# CAR 5:0;DC;Me

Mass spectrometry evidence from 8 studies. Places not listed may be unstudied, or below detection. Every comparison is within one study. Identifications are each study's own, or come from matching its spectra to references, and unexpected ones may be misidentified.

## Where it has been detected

• blood serum (Homo sapiens) | 2 studies
• blood serum (Bos taurus) | 1 study
• urine (Homo sapiens) | 1 study
• induced pluripotent stem cells (Homo sapiens) | 1 study
• pluripotent stem cells (Homo sapiens) | 1 study
• definitive endoderm (Homo sapiens) | 1 study
• anterior foregut endoderm (Homo sapiens) | 1 study
• lung progenitor cells (Homo sapiens) | 1 study
• blood serum (Mus musculus) | 1 study
• blood serum (Oncorhynchus mykiss) | 1 study
• blood serum (Rattus norvegicus) | 1 study